Title: Tubulin-specific chaperone A (TBCA), Sus scrofa

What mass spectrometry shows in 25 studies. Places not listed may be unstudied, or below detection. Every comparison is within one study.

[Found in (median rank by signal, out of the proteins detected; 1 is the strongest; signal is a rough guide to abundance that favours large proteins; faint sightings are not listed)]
skeletal muscle | no. 140 of 780 (1 study)
fermented sausage (Sus scrofa with Lactococcus lactis) | no. 320 of 1900 (1 study)
pancreatic ductal organoids | no. 700 of 8300 (1 study)
pancreas | no. 870 of 6500 (2 studies, 720 to 1000)
left ventricle | no. 780 of 5000 (1 study)
liver | no. 740 of 3700 (2 studies, 410 to 1100)
left atrium | no. 910 of 5200 (1 study)
lung | no. 910 of 4600 (1 study)
right ventricle | no. 960 of 5000 (1 study)
heart left ventricle | no. 830 of 3500 (1 study)
right atrium | no. 1000 of 5200 (1 study)
distal colon | no. 840 of 3200 (1 study)
cerebral cortex | no. 1000 of 4600 (1 study)
endometrium | no. 1200 of 5100 (1 study)
longissimus dorsi muscle | no. 1200 of 5100 (1 study)
proximal colon | no. 960 of 3500 (1 study)
jejunum | no. 1000 of 3500 (1 study)
lung | no. 1100 of 4200 (2 studies, 1000 to 1200)
skeletal muscle | no. 1000 of 3000 (1 study)
IPEC-J2 cells (Sus scrofa with Salmonella enterica) | no. 890 of 2100 (1 study)
duodenum | no. 1200 of 3500 (1 study)
cecum | no. 1200 of 3500 (1 study)
peripheral blood mononuclear cells | no. 1100 of 2800 (1 study)
IPEC-J2 cells | no. 940 of 2000 (1 study)
anterior pituitary cells | no. 1700 of 6400 (1 study)
stomach pylorus | no. 1200 of 3000 (1 study)
airway leukocytes | no. 1100 of 2400 (1 study)
ileum | no. 1300 of 3300 (1 study)
lung lower lobe | no. 1400 of 3200 (1 study)
caudate nucleus | no. 1900 of 5100 (1 study)
oocytes | no. 1200 of 1700 (1 study)
lung upper lobe | no. 1600 of 2900 (1 study)
granulosa cells | no. 2800 of 4300 (1 study)
pituitary gland | no. 4000 of 6400 (1 study)

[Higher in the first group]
240 days vs 60 days of age [backfat of Ningxiang barrow pigs]: 1.3× (n=3)